Nusap1 (Nucleolar and spindle associated protein 1) in Rattus norvegicus [D4AAK2]

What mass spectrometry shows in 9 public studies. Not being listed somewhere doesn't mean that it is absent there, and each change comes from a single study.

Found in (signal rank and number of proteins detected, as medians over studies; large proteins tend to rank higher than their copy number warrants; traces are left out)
* R28 cells: no. 580 of 4200 (1 study)
* PC12 cells: no. 1300 of 3900 (1 study)
* heart primordium: no. 2500 of 7200 (1 study)
* thymus: no. 1900 of 3800 (1 study)
* primitive heart tube: no. 3200 of 7100 (1 study)
* INS-1E cells: no. 4300 of 10000 (1 study)
* spermatocytes: no. 3000 of 4300 (1 study)
* INS-1 cells: no. 3300 of 5000 (1 study)

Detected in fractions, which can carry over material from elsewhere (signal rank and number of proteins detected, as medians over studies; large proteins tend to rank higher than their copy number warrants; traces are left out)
* INS-1E cells, nucleus: no. 840 of 9300 (1 study)

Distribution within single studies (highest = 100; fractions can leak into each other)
* fractions of INS-1E cells: nucleus 100, whole 6, cytoplasm 4, membranes 4

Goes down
* thapsigargin 200 nM (16 h) vs untreated, in rat INS-1E insulinoma cells: 1.8x (n=2)
* thapsigargin 200 nM (24 h) vs untreated, in rat INS-1E insulinoma cells: 2x (n=2)
* palmitate 0.4 mM (24 h) vs untreated, in rat INS-1E insulinoma cells: 1.8x (n=2)

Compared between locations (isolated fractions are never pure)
* cytoplasm vs total lysate, in Rattus norvegicus INS-1E cells: 1.7x lower (n=3)
* membrane fraction vs total lysate, in Rattus norvegicus INS-1E cells: 2x lower (n=3)
* nucleus vs total lysate, in Rattus norvegicus INS-1E cells: 14x higher (n=3)

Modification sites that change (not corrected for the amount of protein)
* S278 phosphorylation (D4AAK2): hyperosmotic stress vs untreated, in differentiated rat L6 myotubes: 3.8x lower (n=3)